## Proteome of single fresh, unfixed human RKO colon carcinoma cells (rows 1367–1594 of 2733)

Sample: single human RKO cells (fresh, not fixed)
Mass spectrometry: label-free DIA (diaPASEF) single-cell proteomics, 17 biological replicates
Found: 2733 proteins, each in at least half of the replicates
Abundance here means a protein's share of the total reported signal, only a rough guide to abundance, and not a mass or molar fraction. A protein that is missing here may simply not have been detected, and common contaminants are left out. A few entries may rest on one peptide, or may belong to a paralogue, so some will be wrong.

| Gene name | Protein | Abundance (ppm) | Detected in |
| --- | --- | --- | --- |
| LARP4 | La-related protein 4 | 140 | 15/17 |
| THOC3 | THO complex subunit 3 | 140 | 17/17 |
| STRBP | Spermatid perinuclear RNA-binding protein | 140 | 17/17 |
| PSMD7 | 26S proteasome non-ATPase regulatory subunit 7 | 140 | 17/17 |
| ZNF593 | Zinc finger protein 593 | 140 | 16/17 |
| NAGK | N-acetyl-D-glucosamine kinase | 140 | 16/17 |
| BPTF | Nucleosome-remodeling factor subunit BPTF | 140 | 13/17 |
| ZC3H15 | Zinc finger CCCH domain-containing protein 15 | 140 | 17/17 |
| EXOSC5 | Exosome complex component RRP46 | 140 | 17/17 |
| YY1 | Transcriptional repressor protein YY1 | 140 | 15/17 |
| UCHL3 | Ubiquitin carboxyl-terminal hydrolase isozyme L3 | 140 | 12/17 |
| RFC3 | Replication factor C subunit 3 | 140 | 17/17 |
| NDUFS1 | NADH-ubiquinone oxidoreductase 75 kDa subunit, mitochondrial | 140 | 17/17 |
| TSEN34 | tRNA-splicing endonuclease subunit Sen34 | 140 | 17/17 |
| IDH3A | Isocitrate dehydrogenase [NAD] subunit alpha, mitochondrial | 140 | 17/17 |
| PPIG | Peptidyl-prolyl cis-trans isomerase G | 140 | 14/17 |
| SMNDC1 | Survival of motor neuron-related-splicing factor 30 | 140 | 17/17 |
| KIF2C | Kinesin-like protein KIF2C | 140 | 17/17 |
| CTPS2 | CTP synthase 2 | 140 | 17/17 |
| TSFM | Elongation factor Ts, mitochondrial | 140 | 16/17 |
| SNRPB2 | U2 small nuclear ribonucleoprotein B'' | 140 | 17/17 |
| PRKCSH | Glucosidase 2 subunit beta | 140 | 17/17 |
| SDHB | Succinate dehydrogenase [ubiquinone] iron-sulfur subunit, mitochondrial | 140 | 15/17 |
| PRPF6 | Pre-mRNA-processing factor 6 | 140 | 17/17 |
| SNX9 | Sorting nexin-9 | 140 | 17/17 |
| NDUFA8 | NADH dehydrogenase [ubiquinone] 1 alpha subcomplex subunit 8 | 140 | 16/17 |
| MTCH2 | Mitochondrial carrier homolog 2 | 140 | 16/17 |
| ARL8A | ADP-ribosylation factor-like protein 8A | 140 | 11/17 |
| STXBP1 | Syntaxin-binding protein 1 | 140 | 17/17 |
| TXNDC12 | Thioredoxin domain-containing protein 12 | 140 | 17/17 |
| RRP1 | Ribosomal RNA processing protein 1 homolog A | 140 | 17/17 |
| CDK11B/CDK11A | Cyclin-dependent kinase 11B | 140 | 17/17 |
| GORASP2 | Golgi reassembly-stacking protein 2 | 140 | 17/17 |
| LSM2 | U6 snRNA-associated Sm-like protein LSm2 | 140 | 17/17 |
| EEF1E1 | Eukaryotic translation elongation factor 1 epsilon-1 | 140 | 17/17 |
| DDX31 | ATP-dependent DNA helicase DDX31 | 140 | 17/17 |
| TIAL1 | Nucleolysin TIAR | 140 | 17/17 |
| ATP1B3 | Sodium/potassium-transporting ATPase subunit beta-3 | 140 | 17/17 |
| SUMO1 | Small ubiquitin-related modifier 1 | 140 | 17/17 |
| XPO5 | Exportin-5 | 140 | 17/17 |
| NOL11 | Nucleolar protein 11 | 140 | 14/17 |
| SERPINB7 | Serpin B7 | 140 | 12/17 |
| MFI | Protein MFI | 140 | 12/17 |
| HAT1 | Histone acetyltransferase type B catalytic subunit | 140 | 17/17 |
| UFD1 | Ubiquitin recognition factor in ER-associated degradation protein 1 | 140 | 14/17 |
| SF3B4 | Splicing factor 3B subunit 4 | 140 | 17/17 |
| PRDX4 | Peroxiredoxin-4 | 140 | 16/17 |
| NEMF | Ribosome quality control complex subunit NEMF | 140 | 17/17 |
| SNX5 | Sorting nexin-5 | 140 | 17/17 |
| PUS7 | Pseudouridylate synthase 7 homolog | 140 | 17/17 |
| WDR5 | WD repeat-containing protein 5 | 140 | 17/17 |
| HEBP1 | Heme-binding protein 1 | 140 | 17/17 |
| QSOX1 | Sulfhydryl oxidase 1 | 140 | 15/17 |
| WDR17 | WD repeat-containing protein 17 | 140 | 10/17 |
| NUCKS1 | Nuclear ubiquitous casein and cyclin-dependent kinase substrate 1 | 140 | 16/17 |
| ANXA4 | Annexin A4 | 140 | 12/17 |
| CUSTOS | Protein CUSTOS | 140 | 16/17 |
| GGH | Gamma-glutamyl hydrolase | 140 | 14/17 |
| RPA3 | Replication protein A 14 kDa subunit | 140 | 17/17 |
| ATP5MK | ATP synthase F(0) complex subunit k, mitochondrial | 140 | 17/17 |
| CRYZ | Quinone oxidoreductase | 140 | 17/17 |
| IMPA1 | Inositol monophosphatase 1 | 140 | 16/17 |
| TRIP6 | Thyroid receptor-interacting protein 6 | 140 | 17/17 |
| DUSP3 | Dual specificity protein phosphatase 3 | 140 | 16/17 |
| FLNB | Filamin-B | 140 | 17/17 |
| RTF2 | Replication termination factor 2 | 140 | 17/17 |
| AIFM2 | Ferroptosis suppressor protein 1 | 140 | 17/17 |
| XPO1 | Exportin-1 | 140 | 17/17 |
| PWP2 | Periodic tryptophan protein 2 homolog | 140 | 17/17 |
| TPD52 | Tumor protein D52 | 140 | 17/17 |
| CTU2 | Cytoplasmic tRNA 2-thiolation protein 2 | 140 | 14/17 |
| COPG2 | Coatomer subunit gamma-2 | 140 | 17/17 |
| MYO1B | Unconventional myosin-Ib | 140 | 16/17 |
| SNX1 | Sorting nexin-1 | 140 | 17/17 |
| DHX16 | Pre-mRNA-splicing factor ATP-dependent RNA helicase DHX16 | 140 | 17/17 |
| FKBP2 | Peptidyl-prolyl cis-trans isomerase FKBP2 | 140 | 16/17 |
| TBC1D4 | TBC1 domain family member 4 | 140 | 17/17 |
| HSPA13 | Heat shock 70 kDa protein 13 | 140 | 14/17 |
| CKS2 | Cyclin-dependent kinases regulatory subunit 2 | 140 | 16/17 |
| CDC5L | Cell division cycle 5-like protein | 140 | 17/17 |
| MLEC | Malectin | 140 | 14/17 |
| SEPTIN11 | Septin-11 | 140 | 17/17 |
| ACSL3 | Fatty acid CoA ligase Acsl3 | 140 | 17/17 |
| UBTF | Nucleolar transcription factor 1 | 140 | 17/17 |
| WDR55 | WD repeat-containing protein 55 | 140 | 17/17 |
| PQBP1 | Polyglutamine-binding protein 1 | 140 | 13/17 |
| MAPK13 | Mitogen-activated protein kinase 13 | 140 | 17/17 |
| SCP2 | Sterol carrier protein 2 | 140 | 17/17 |
| CBL | E3 ubiquitin-protein ligase CBL | 140 | 15/17 |
| NDUFV2 | NADH dehydrogenase [ubiquinone] flavoprotein 2, mitochondrial | 140 | 14/17 |
| PSMA2 | Proteasome subunit alpha type-2 | 140 | 17/17 |
| UBR4 | E3 ubiquitin-protein ligase UBR4 | 140 | 17/17 |
| SF1 | Splicing factor 1 | 140 | 17/17 |
| ACTA1 | Actin, alpha skeletal muscle | 140 | 13/17 |
| EXOC7 | Exocyst complex component 7 | 140 | 16/17 |
| IPO9 | Importin-9 | 140 | 17/17 |
| UQCR10 | Cytochrome b-c1 complex subunit 9 | 140 | 15/17 |
| RAP1GDS1 | Rap1 GTPase-GDP dissociation stimulator 1 | 140 | 17/17 |
| DCAF13 | DDB1- and CUL4-associated factor 13 | 130 | 17/17 |
| ACSL1 | Long-chain-fatty-acid--CoA ligase 1 | 130 | 17/17 |
| PLIN3 | Perilipin-3 | 130 | 17/17 |
| NUBP2 | Cytosolic Fe-S cluster assembly factor NUBP2 | 130 | 17/17 |
| DHRS7 | Dehydrogenase/reductase SDR family member 7 | 130 | 14/17 |
| CFAP20 | Cilia- and flagella-associated protein 20 | 130 | 15/17 |
| RNMT | mRNA cap guanine-N(7) methyltransferase | 130 | 17/17 |
| GSDMA | Gasdermin-A | 130 | 13/17 |
| ZNF579 | Zinc finger protein 579 | 130 | 11/17 |
| EXOSC9 | Exosome complex component RRP45 | 130 | 15/17 |
| UTP18 | U3 small nucleolar RNA-associated protein 18 homolog | 130 | 17/17 |
| YWHAH | 14-3-3 protein eta | 130 | 17/17 |
| CYB5R3 | NADH-cytochrome b5 reductase 3 | 130 | 17/17 |
| DIAPH1 | Protein diaphanous homolog 1 | 130 | 17/17 |
| UBL4A | Ubiquitin-like protein 4A | 130 | 17/17 |
| NUP214 | Nuclear pore complex protein Nup214 | 130 | 15/17 |
| RAB14 | Ras-related protein Rab-14 | 130 | 17/17 |
| SLC38A5 | Sodium-coupled neutral amino acid transporter 5 | 130 | 17/17 |
| SLC7A5 | Large neutral amino acids transporter small subunit 1 | 130 | 13/17 |
| COPZ1 | Coatomer subunit zeta-1 | 130 | 17/17 |
| SLC38A1 | Sodium-coupled neutral amino acid symporter 1 | 130 | 15/17 |
| EXOSC6 | Exosome complex component MTR3 | 130 | 17/17 |
| APEH | Acylamino-acid-releasing enzyme | 130 | 16/17 |
| CHD1 | Chromodomain-helicase-DNA-binding protein 1 | 130 | 17/17 |
| CSTF2 | Cleavage stimulation factor subunit 2 | 130 | 17/17 |
| RPL7L1 | Ribosomal protein uL30-like | 130 | 17/17 |
| RNPEP | Aminopeptidase B | 130 | 14/17 |
| OSBP | Oxysterol-binding protein 1 | 130 | 17/17 |
| PFKFB2 | 6-phosphofructo-2-kinase/fructose-2,6-bisphosphatase 2 | 130 | 12/17 |
| CLPX | ATP-dependent clpX-like chaperone, mitochondrial | 130 | 17/17 |
| TBL3 | Transducin beta-like protein 3 | 130 | 16/17 |
| NECAP1 | Adaptin ear-binding coat-associated protein 1 | 130 | 13/17 |
| IGF2BP3 | Insulin-like growth factor 2 mRNA-binding protein 3 | 130 | 17/17 |
| PRPF38B | Pre-mRNA-splicing factor 38B | 130 | 16/17 |
| PGM1 | Phosphoglucomutase-1 | 130 | 17/17 |
| ARF6 | ADP-ribosylation factor 6 | 130 | 14/17 |
| YES1 | Tyrosine-protein kinase Yes | 130 | 14/17 |
| S100A16 | Protein S100-A16 | 130 | 17/17 |
| GTF2F1 | General transcription factor IIF subunit 1 | 130 | 17/17 |
| KIF11 | Kinesin-like protein KIF11 | 130 | 14/17 |
| KPNA3 | Importin subunit alpha-4 | 130 | 17/17 |
| NUP62 | Nuclear pore glycoprotein p62 | 130 | 17/17 |
| EIF4G2 | Eukaryotic translation initiation factor 4 gamma 2 | 130 | 17/17 |
| UBE2I | SUMO-conjugating enzyme UBC9 | 130 | 16/17 |
| GTF2B | Transcription initiation factor IIB | 130 | 15/17 |
| HDHD5 | Haloacid dehalogenase-like hydrolase domain-containing 5 | 130 | 13/17 |
| FDPS | Farnesyl pyrophosphate synthase | 130 | 17/17 |
| NOC2L | Nucleolar complex protein 2 homolog | 130 | 17/17 |
| SEPTIN8 | Septin-8 | 130 | 9/17 |
| DNAJA3 | DnaJ homolog subfamily A member 3, mitochondrial | 130 | 17/17 |
| STK10 | Serine/threonine-protein kinase 10 | 130 | 13/17 |
| SNRPF | Small nuclear ribonucleoprotein F | 130 | 17/17 |
| CHCHD2P9/CHCHD2 | Putative coiled-coil-helix-coiled-coil-helix domain-containing protein CHCHD2P9, mitochondrial | 130 | 16/17 |
| PRIM1 | DNA primase small subunit | 130 | 17/17 |
| PCYT1A | Choline-phosphate cytidylyltransferase A | 130 | 17/17 |
| KNSTRN | Small kinetochore-associated protein | 130 | 13/17 |
| CAP2 | Adenylyl cyclase-associated protein 2 | 130 | 13/17 |
| SMAD1 | Mothers against decapentaplegic homolog 1 | 130 | 17/17 |
| CLIC4 | Chloride intracellular channel protein 4 | 130 | 17/17 |
| PURA | Transcriptional activator protein Pur-alpha | 130 | 17/17 |
| INTS11 | Integrator complex subunit 11 | 130 | 17/17 |
| PROCR | Endothelial protein C receptor | 130 | 17/17 |
| COLGALT1 | Procollagen galactosyltransferase 1 | 130 | 17/17 |
| YWHAQ | 14-3-3 protein theta | 130 | 17/17 |
| LEMD2 | LEM domain-containing protein 2 | 130 | 10/17 |
| DHX33 | ATP-dependent RNA helicase DHX33 | 130 | 13/17 |
| TSN | Translin | 130 | 17/17 |
| DYNC1I2 | Cytoplasmic dynein 1 intermediate chain 2 | 130 | 17/17 |
| CBX1 | Chromobox protein homolog 1 | 130 | 16/17 |
| LGALS3 | Galectin-3 | 130 | 14/17 |
| CCDC86 | Coiled-coil domain-containing protein 86 | 130 | 17/17 |
| M6PR | Cation-dependent mannose-6-phosphate receptor | 130 | 17/17 |
| PTPN11 | Tyrosine-protein phosphatase non-receptor type 11 | 130 | 16/17 |
| HUWE1 | E3 ubiquitin-protein ligase HUWE1 | 130 | 17/17 |
| MAGED2 | Melanoma-associated antigen D2 | 130 | 16/17 |
| ETFA | Electron transfer flavoprotein subunit alpha, mitochondrial | 130 | 17/17 |
| PRPS1 | Ribose-phosphate pyrophosphokinase 1 | 130 | 17/17 |
| ARRB1 | Beta-arrestin-1 | 130 | 15/17 |
| HELLS | Lymphoid-specific helicase | 130 | 17/17 |
| SKIC8 | Superkiller complex protein 8 | 130 | 17/17 |
| EMD | Emerin | 130 | 16/17 |
| DNAJB11 | DnaJ homolog subfamily B member 11 | 130 | 16/17 |
| HSPBP1 | Hsp70-binding protein 1 | 130 | 14/17 |
| YTHDF2 | YTH domain-containing family protein 2 | 130 | 17/17 |
| EIF2B4 | Translation initiation factor eIF2B subunit delta | 130 | 14/17 |
| PAPSS1 | Bifunctional 3'-phosphoadenosine 5'-phosphosulfate synthase 1 | 130 | 17/17 |
| APOD | Apolipoprotein D | 130 | 10/17 |
| PLCB3 | 1-phosphatidylinositol 4,5-bisphosphate phosphodiesterase beta-3 | 130 | 17/17 |
| TELO2 | Telomere length regulation protein TEL2 homolog | 130 | 17/17 |
| SMC3 | Structural maintenance of chromosomes protein 3 | 120 | 17/17 |
| POF1B | Protein POF1B | 120 | 12/17 |
| SLC35A4 | SLC35A4 upstream open reading frame protein | 120 | 14/17 |
| DHCR7 | 7-dehydrocholesterol reductase | 120 | 9/17 |
| KTN1 | Kinectin | 120 | 16/17 |
| FN3K | Fructosamine-3-kinase | 120 | 16/17 |
| RWDD4 | RWD domain-containing protein 4 | 120 | 13/17 |
| CAPG | Macrophage-capping protein | 120 | 15/17 |
| JUND | Transcription factor JunD | 120 | 13/17 |
| FTSJ1 | tRNA (cytidine(32)/guanosine(34)-2'-O)-methyltransferase | 120 | 13/17 |
| CC2D1A | Coiled-coil and C2 domain-containing protein 1A | 120 | 16/17 |
| ARRB2 | Beta-arrestin-2 | 120 | 15/17 |
| POLD1 | DNA polymerase delta catalytic subunit | 120 | 17/17 |
| PRPS2 | Ribose-phosphate pyrophosphokinase 2 | 120 | 17/17 |
| SYAP1 | Synapse-associated protein 1 | 120 | 15/17 |
| HMOX2 | Heme oxygenase 2 | 120 | 16/17 |
| HYOU1 | Hypoxia up-regulated protein 1 | 120 | 17/17 |
| ANKZF1 | tRNA endonuclease ANKZF1 | 120 | 15/17 |
| CRAT | Carnitine O-acetyltransferase | 120 | 16/17 |
| UCHL5 | Ubiquitin carboxyl-terminal hydrolase isozyme L5 | 120 | 17/17 |
| NAA40 | N-alpha-acetyltransferase 40 | 120 | 15/17 |
| FKBP10 | Peptidyl-prolyl cis-trans isomerase FKBP10 | 120 | 17/17 |
| ACTL6A | Actin-like protein 6A | 120 | 17/17 |
| OAS3 | 2'-5'-oligoadenylate synthase 3 | 120 | 14/17 |
| TUBGCP4 | Gamma-tubulin complex component 4 | 120 | 15/17 |
| EIF3M | Eukaryotic translation initiation factor 3 subunit M | 120 | 17/17 |
| PALS2 | Protein PALS2 | 120 | 15/17 |
| ARHGAP1 | Rho GTPase-activating protein 1 | 120 | 17/17 |
| DHX30 | ATP-dependent RNA helicase DHX30 | 120 | 17/17 |
| IFI16 | Gamma-interferon-inducible protein 16 | 120 | 17/17 |
| TOMM70 | Mitochondrial import receptor subunit TOM70 | 120 | 17/17 |
| TNPO1 | Transportin-1 | 120 | 17/17 |
| NUP205 | Nuclear pore complex protein Nup205 | 120 | 17/17 |
| DHX36 | ATP-dependent DNA/RNA helicase DHX36 | 120 | 17/17 |
| ALDH7A1 | Alpha-aminoadipic semialdehyde dehydrogenase | 120 | 16/17 |
| RAB1A | Ras-related protein Rab-1A | 120 | 16/17 |
| SPAG9 | C-Jun-amino-terminal kinase-interacting protein 4 | 120 | 14/17 |
| SEC16A | Protein transport protein Sec16A | 120 | 16/17 |
| AP3D1 | AP-3 complex subunit delta-1 | 120 | 17/17 |
| COPS3 | COP9 signalosome complex subunit 3 | 120 | 17/17 |
| FAM50A | Protein FAM50A | 120 | 16/17 |